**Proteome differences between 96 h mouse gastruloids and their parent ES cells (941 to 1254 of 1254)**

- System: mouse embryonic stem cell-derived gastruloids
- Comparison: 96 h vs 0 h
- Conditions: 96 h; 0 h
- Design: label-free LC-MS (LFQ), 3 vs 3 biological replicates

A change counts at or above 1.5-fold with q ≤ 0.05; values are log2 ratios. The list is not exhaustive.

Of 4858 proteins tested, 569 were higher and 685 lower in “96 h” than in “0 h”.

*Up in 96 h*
gene,protein id,log2 ratio,replicates agreeing,q
Pgrmc1,O55022,+0.7,3/3,0.001
Ccs,Q9WU84,+0.7,3/3,0.01
Tyms,P07607,+0.7,3/3,0.0009
Epb41l5,Q8BGS1,+0.7,3/3,0.001
Eloa,Q8CB77,+0.7,3/3,0.03
RO60,O08848,+0.7,3/3,0.004
Kgd4,Q9CQX8,+0.7,3/3,0.03
Add3,Q9QYB5,+0.7,3/3,0.003
Prdx4,O08807,+0.7,3/3,0.0006
Rida,P52760,+0.7,3/3,0.002
Actr1b,Q8R5C5,+0.7,3/3,0.0007
Cpped1,Q8BFS6,+0.7,3/3,0.01
Jpt2,Q6PGH2,+0.7,3/3,0.02
Vps35l,Q8BWQ6,+0.7,3/3,0.03
Ldlr,P35951,+0.7,3/3,0.002
Gabpb2,P81069,+0.7,2/2,0.02
M1ap,Q9Z0E1,+0.7,3/3,0.01
Cul1,Q9WTX6,+0.7,3/3,0.0007
Tfdp1,Q08639,+0.7,3/3,0.01
Prkab1,Q9R078,+0.7,3/3,0.001
Med16,Q6PGF3,+0.7,3/3,0.01
Uqcc1,Q9CWU6,+0.7,3/3,0.003
Csk,P41241,+0.7,3/3,0.005
Dym,Q8CHY3,+0.7,2/2,0.01
Gmps,Q3THK7,+0.7,3/3,3e-05
Nmral1,Q8K2T1,+0.7,3/3,0.0007
Syk,P48025,+0.7,3/3,0.004
Dctn2,Q99KJ8,+0.7,3/3,0.0002
Vamp3/Vamp2,P63024,+0.7,3/3,0.002
Mcrip1,Q3UGS4,+0.7,3/3,0.006
D8Ertd738e,Q8R1F0,+0.7,3/3,0.03
Klhdc2,Q4G5Y1,+0.7,3/3,0.01
Slc30a7,Q9JKN1,+0.7,3/3,0.02
Xpo5,A2RRJ4,+0.7,3/3,6e-05
Ndrg3,Q9QYF9,+0.7,2/2,0.02
Cdc123,Q8CII2,+0.7,3/3,0.0007
Sh3glb1,Q9JK48,+0.7,3/3,0.03
Dnajc9,Q91WN1,+0.7,3/3,0.0002
Eef1akmt4-Ece2,P0DPD9,+0.7,2/2,0.02
Ptgr1,Q91YR9,+0.6,3/3,0.0008
Yme1l1,O88967,+0.6,3/3,0.0005
Anapc4,Q91W96,+0.6,3/3,0.002
Pex5,O09012,+0.6,3/3,0.002
Spcs2,Q9CYN2,+0.6,3/3,0.002
Aamp,Q8K2C1,+0.6,3/3,0.0009
Qser1,A0A338P6K9,+0.6,3/3,0.01
Rfk,Q8CFV9,+0.6,3/3,0.003
Map2,P20357,+0.6,3/3,0.04
Atad1,Q9D5T0,+0.6,3/3,0.0003
Nudt19,P11930,+0.6,3/3,0.01
Septin6,Q9R1T4,+0.6,3/3,0.003
Ppt1,O88531,+0.6,3/3,0.03
Unk,Q8BL48,+0.6,3/3,0.003
Hjurp,Q6PG16,+0.6,3/3,0.006
Pccb,Q99MN9,+0.6,3/3,0.003
Akap9,Q70FJ1,+0.6,3/3,0.03
Recql,Q9Z129,+0.6,3/3,0.006
Dusp3,Q9D7X3,+0.6,3/3,0.002
Gns,Q8BFR4,+0.6,3/3,0.003
Fundc2,Q9D6K8,+0.6,3/3,0.01
Snap47,Q8R570,+0.6,3/3,0.002
Shc1,P98083,+0.6,3/3,0.002
Arhgdia,Q99PT1,+0.6,3/3,0.0003
Ublcp1,Q8BGR9,+0.6,3/3,0.001
Timm17a,Q9Z0V8,+0.6,3/3,0.02
Mdp1,Q9D967,+0.6,3/3,0.002
Pcyt2,Q922E4,+0.6,3/3,0.002
Wdr81,Q5ND34,+0.6,3/3,0.04
Gpx4,O70325,+0.6,3/3,0.004
Cep43,Q66JX5,+0.6,3/3,0.01
Pir,Q9D711,+0.6,3/3,0.003
Ylpm1,Q9R0I7,+0.6,3/3,0.002
Ncoa5,Q91W39,+0.6,3/3,0.003
Gmfb,Q9CQI3,+0.6,3/3,0.001
Prkacb,P68181,+0.6,3/3,0.006
Caprin1,Q60865,+0.6,3/3,0.0008
Anks1a,P59672,+0.6,3/3,0.01
Gabarapl2/Gabarapl1,P60521,+0.6,3/3,0.004
Ado,Q6PDY2,+0.6,3/3,0.02
Dcaf7,P61963,+0.6,3/3,0.005
Cfap418,Q3UJP5,+0.6,3/3,0.03
Wdr37,Q8CBE3,+0.6,3/3,0.005
Gstm5,P48774,+0.6,3/3,0.002
Aptx,Q7TQC5,+0.6,2/2,0.03
Tsen15,Q8R3W5,+0.6,2/2,0.01
Coro1b,Q9WUM3,+0.6,3/3,0.002
Fis1,Q9CQ92,+0.6,3/3,0.001
Snx9,Q91VH2,+0.6,3/3,0.04
Ncapg2,Q6DFV1,+0.6,3/3,0.01
Rnf25,Q9QZR0,+0.6,3/3,0.01
Cnpy4,Q8BQ47,+0.6,3/3,0.01
Tma7,Q8K003,+0.6,3/3,0.004
Blmh,Q8R016,+0.6,3/3,0.0003
Exoc6b,A6H5Z3,+0.6,3/3,0.01
Med24,Q99K74,+0.6,3/3,0.006
Psme1,P97371,+0.6,3/3,0.001
Srp54,P14576,+0.6,3/3,0.0007
Arfgap1,Q9EPJ9,+0.6,3/3,0.01
Elob,P62869,+0.6,3/3,0.001
Rtn3,Q9ES97,+0.6,3/3,0.004
Fto,Q8BGW1,+0.6,3/3,0.002
Rhpn2,Q8BWR8,+0.6,3/3,0.01
Dst,Q91ZU6,+0.6,3/3,0.0007
Dctn6,Q9WUB4,+0.6,3/3,0.006
Gnl2,Q99LH1,+0.6,3/3,0.0002
Ccdc86,Q9JJ89,+0.6,3/3,0.002
Tubb6,Q922F4,+0.6,3/3,0.0001
Scaf8,Q6DID3,+0.6,3/3,0.003
Bzw1,Q9CQC6,+0.6,3/3,0.0001
Fam162a,Q9D6U8,+0.6,3/3,0.02
Raver1,Q9CW46,+0.6,3/3,0.001
Yju2,Q9D6J3,+0.6,3/3,0.005
Pgls,Q9CQ60,+0.6,3/3,0.009
Arl8a,Q8VEH3,+0.6,3/3,0.001
Itpa,Q9D892,+0.6,3/3,0.0005

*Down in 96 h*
gene,protein id,log2 ratio,replicates agreeing,q
Ldhb,P16125,-0.8,3/3,0.0002
Hsp90aa1,P07901,-0.8,3/3,2e-05
Cdca3,Q99M54,-0.8,2/2,0.03
Q91V76,Q91V76,-0.8,3/3,0.01
Eps8l2,Q99K30,-0.8,3/3,0.02
Mkrn1,Q8C5B6,-0.8,3/3,0.03
Actn1,Q7TPR4,-0.8,3/3,4e-05
FRRS1,Q8K385,-0.8,2/2,0.04
Yes1,Q04736,-0.8,3/3,0.004
Rnf138,Q9CQE0,-0.8,3/3,0.009
Tbc1d10b,Q8BHL3,-0.8,3/3,0.003
Cdca8,Q8BHX3,-0.8,3/3,0.005
Gstp2,P46425,-0.8,3/3,0.02
Etfa,Q99LC5,-0.8,3/3,3e-05
Grb2,Q60631,-0.8,3/3,0.0001
Xpnpep1,Q6P1B1,-0.8,3/3,6e-05
Sumf2,Q8BPG6,-0.8,3/3,0.004
Herc4,Q6PAV2,-0.8,3/3,0.0001
Cul4b,A2A432,-0.8,3/3,3e-05
Hk2,O08528,-0.8,3/3,2e-05
Noc2l,Q9WV70,-0.8,3/3,0.0001
Patl1,Q3TC46,-0.8,3/3,0.005
Git1,Q68FF6,-0.8,3/3,0.0005
Fsd1,Q7TPM6,-0.8,3/3,0.002
Praf2,Q9JIG8,-0.8,3/3,0.01
Ino80,Q6ZPV2,-0.8,2/2,0.04
Decr2,Q9WV68,-0.8,3/3,0.002
Mettl5,Q8K1A0,-0.8,2/2,0.02
Itpr3,P70227,-0.8,2/2,0.02
Pigt,Q8BXQ2,-0.8,3/3,0.008
Dhx32,Q8BZS9,-0.8,3/3,0.05
Pdlim1,O70400,-0.8,3/3,0.003
Clasrp,Q8CFC7,-0.7,3/3,0.01
Nop14,Q8R3N1,-0.7,3/3,0.0008
Fbxo22,Q78JE5,-0.7,3/3,0.0005
Ufsp2,Q99K23,-0.7,2/2,0.01
Mical1,Q8VDP3,-0.7,3/3,0.01
Bcat2,O35855,-0.7,3/3,0.0008
Mga,A2AWL7,-0.7,3/3,0.002
Glipr2,Q9CYL5,-0.7,3/3,0.002
Rybp,Q8CCI5,-0.7,3/3,0.01
Shmt1,P50431,-0.7,3/3,3e-05
Fhl1,P97447,-0.7,3/3,0.002
Tbc1d13,Q8R3D1,-0.7,3/3,0.0004
Usp7,Q6A4J8,-0.7,3/3,3e-05
Csrp1,P97315,-0.7,3/3,0.003
Espl1,P60330,-0.7,3/3,0.001
Carnmt1,Q80UY1,-0.7,3/3,0.0006
Atl3,Q91YH5,-0.7,3/3,0.002
Lmnb2,P21619,-0.7,3/3,0.0008
Atp6ap2,Q9CYN9,-0.7,3/3,0.004
Ubxn7,Q6P5G6,-0.7,3/3,0.0002
Cyb5r3,Q9DCN2,-0.7,3/3,6e-05
Irf2bpl,Q8K3X4,-0.7,3/3,0.005
Dtd2,Q8BHA3,-0.7,3/3,0.002
Acadsb,Q9DBL1,-0.7,3/3,0.003
Ctnnal1,O88327,-0.7,2/2,0.05
Ubxn1,Q922Y1,-0.7,3/3,0.0003
Uchl1,Q9R0P9,-0.7,3/3,0.0003
Brd2,Q7JJ13,-0.7,3/3,0.002
Rrp7a,Q9D1C9,-0.7,3/3,0.04
Etfb,Q9DCW4,-0.7,3/3,4e-05
Dnajc8,Q6NZB0,-0.7,3/3,0.005
Ckap4,Q8BMK4,-0.7,3/3,0.002
Sh3gl2,Q62420,-0.7,2/2,0.02
Ankrd28,Q505D1,-0.7,3/3,0.004
Ndufb9,Q9CQJ8,-0.7,3/3,0.002
Kctd5,Q8VC57,-0.7,3/3,0.009
Fcho2,Q3UQN2,-0.7,3/3,0.008
Slc7a5,Q9Z127,-0.7,3/3,0.005
Arf6,P62331,-0.7,3/3,0.001
Aldh18a1,Q9Z110,-0.7,3/3,0.0002
Trim25,Q61510,-0.7,3/3,0.0004
Gsta4,P24472,-0.7,3/3,0.0002
Tuba4a,P68368,-0.7,3/3,0.0001
Sdhb,Q9CQA3,-0.7,3/3,0.0004
Atp1a1,Q8VDN2,-0.7,3/3,3e-05
Dus2,Q9D7B1,-0.7,3/3,0.002
Fam76b,Q80XP8,-0.7,3/3,0.04
Lrpap1,P55302,-0.7,3/3,0.001
Taf1,Q80UV9,-0.7,2/2,0.03
Arl6ip5,Q8R5J9,-0.7,3/3,0.02
Top3b,Q9Z321,-0.7,3/3,0.0004
Smarcad1,Q04692,-0.7,3/3,0.0001
Yars1,Q91WQ3,-0.7,3/3,4e-05
Hint2,Q9D0S9,-0.7,3/3,0.001
Uck2,Q99PM9,-0.7,3/3,0.001
Enpp3,Q6DYE8,-0.7,3/3,0.01
Golga5,Q9QYE6,-0.7,3/3,0.03
Pacsin2,Q9WVE8,-0.7,3/3,0.0003
Ralb,Q9JIW9,-0.7,3/3,0.0007
Acat1,Q8QZT1,-0.7,3/3,0.0002
Qdpr,Q8BVI4,-0.7,3/3,0.0005
Znf143,O70230,-0.7,2/2,0.02
H2ax,P27661,-0.7,3/3,0.01
Kdm4c,Q8VCD7,-0.7,3/3,0.02
Orc1,Q9Z1N2,-0.7,3/3,0.0004
Xrcc5,P27641,-0.7,3/3,0.0007
Fxr2,Q9WVR4,-0.7,3/3,0.001
Gtf2h2,Q9JIB4,-0.7,3/3,0.02
Dtymk,P97930,-0.7,3/3,0.0009
Diaph1,O08808,-0.7,3/3,0.0001
Aifm1,Q9Z0X1,-0.7,3/3,0.0001
Metap2,O08663,-0.7,3/3,0.0001
Arglu1,Q3UL36,-0.7,3/3,0.02
Gfer,P56213,-0.7,3/3,0.04
Hikeshi,Q9DD02,-0.7,3/3,0.001
Got1,P05201,-0.7,3/3,7e-05
Parp1,P11103,-0.7,3/3,8e-05
Twf2,Q9Z0P5,-0.7,3/3,0.0002
Kdm4a,Q8BW72,-0.7,3/3,0.01
Ccdc51,Q3URS9,-0.7,3/3,0.02
Capn1,O35350,-0.7,3/3,0.007
Adissp,Q9D1K7,-0.7,2/2,0.02
Sub1,P11031,-0.7,3/3,0.03
Wdr5,P61965,-0.7,3/3,0.0004
Ostf1,Q62422,-0.7,3/3,0.0007
Prkar2a,P12367,-0.7,3/3,0.003
Ak2,Q9WTP6,-0.7,3/3,0.0003
Naxe,Q8K4Z3,-0.7,3/3,0.001
Mars1,Q68FL6,-0.7,3/3,4e-05
Sp1,O89090,-0.7,3/3,0.02
L1td1,Q587J6,-0.7,3/3,0.002
Vasp,P70460,-0.7,3/3,0.0006
Taf6,Q62311,-0.7,3/3,0.0007
Picalm,Q3TD51,-0.7,3/3,0.0006
Tacc3,Q9JJ11,-0.7,3/3,0.003
Ddx50,Q99MJ9,-0.7,3/3,0.0009
Jade3,Q6IE82,-0.7,3/3,0.01
Khdrbs3,Q9R226,-0.6,3/3,0.007
Ppat,Q8CIH9,-0.6,3/3,0.0003
Uba2,Q9Z1F9,-0.6,3/3,4e-05
Usp9x,P70398,-0.6,3/3,9e-05
Fanci,Q8K368,-0.6,3/3,0.0004
Pdcd4,Q61823,-0.6,3/3,0.0008
Wasf2,Q8BH43,-0.6,3/3,0.003
Suds3,Q8BR65,-0.6,3/3,0.03
Zc3h8,Q9JJ48,-0.6,3/3,0.03
Prc1,Q99K43,-0.6,3/3,0.002
Nipsnap3b,Q9CQE1,-0.6,3/3,0.006
Mdc1,Q5PSV9,-0.6,3/3,0.002
Uso1,Q9Z1Z0,-0.6,3/3,0.0002
Hdac6,Q9Z2V5,-0.6,3/3,0.0001
Trmt10c,Q3UFY8,-0.6,3/3,0.004
Prdx5,P99029,-0.6,3/3,0.0006
Ivns1abp,Q920Q8,-0.6,3/3,0.001
L2hgdh,Q91YP0,-0.6,3/3,0.002
Ndc80,Q9D0F1,-0.6,3/3,0.004
Fbxl20,Q9CZV8,-0.6,3/3,0.004
Sntb2,Q61235,-0.6,3/3,0.01
Gga2,Q6P5E6,-0.6,3/3,0.001
Sec16a,E9QAT4,-0.6,3/3,0.002
Hexim1,Q8R409,-0.6,3/3,0.02
Slc4a7,Q8BTY2,-0.6,3/3,0.002
Spdl1,Q923A2,-0.6,3/3,0.008
Afg3l2,Q8JZQ2,-0.6,3/3,0.0009
Gfm2,Q8R2Q4,-0.6,3/3,0.0004
Gss,P51855,-0.6,3/3,0.001
Rpe,Q8VEE0,-0.6,3/3,0.003
Kat7,Q5SVQ0,-0.6,3/3,0.002
Nol8,Q3UHX0,-0.6,3/3,0.0005
Msh2,P43247,-0.6,3/3,3e-05
Cotl1,Q9CQI6,-0.6,3/3,0.004
Dnajc7,Q9QYI3,-0.6,3/3,0.0004
Nipsnap1,O55125,-0.6,3/3,0.0003
Trim27,Q62158,-0.6,3/3,0.04
Engase,Q8BX80,-0.6,3/3,0.02
Kif22,Q3V300,-0.6,3/3,0.002
Zfp809,G3X9G7,-0.6,3/3,0.009
Osbpl1a,Q91XL9,-0.6,2/2,0.008
Psap,Q3UAS4,-0.6,3/3,0.03
Dera,Q91YP3,-0.6,3/3,0.002
Hexb,P20060,-0.6,3/3,0.0006
Tcea3,P23881,-0.6,3/3,0.002
Pgs1,Q8BHF7,-0.6,3/3,0.009
Usp11,Q99K46,-0.6,3/3,0.01
Rrp9,Q91WM3,-0.6,3/3,0.0001
Slk,O54988,-0.6,3/3,0.002
Ehd1,Q9WVK4,-0.6,3/3,0.007
Txlng,Q8BHN1,-0.6,3/3,0.003
Gstm1,P10649,-0.6,3/3,0.0001
Cars1,Q9ER72,-0.6,3/3,0.0002
Cebpz,P53569,-0.6,3/3,0.0003
Nsmce1,Q9D720,-0.6,2/2,0.02
Tkfc,Q8VC30,-0.6,3/3,0.004
Zcchc8,Q9CYA6,-0.6,3/3,0.0007
Suclg2,Q9Z2I8,-0.6,3/3,0.0002
Coro1c,Q9WUM4,-0.6,3/3,0.0002
Pcgf6,Q99NA9,-0.6,3/3,0.02
Myo1b,P46735,-0.6,3/3,0.0005
Esf1,Q3V1V3,-0.6,3/3,0.0007
Map4,P27546,-0.6,3/3,0.0009
Sdf2l1,Q9ESP1,-0.6,3/3,0.004
Gpn3,Q9D3W4,-0.6,2/2,0.02
Anxa11,P97384,-0.6,3/3,0.0005
Atxn3,Q9CVD2,-0.6,3/3,0.005
Ctsa,P16675,-0.6,3/3,0.004
Vat1,Q62465,-0.6,3/3,0.002
Ubqln4,Q99NB8,-0.6,3/3,0.0005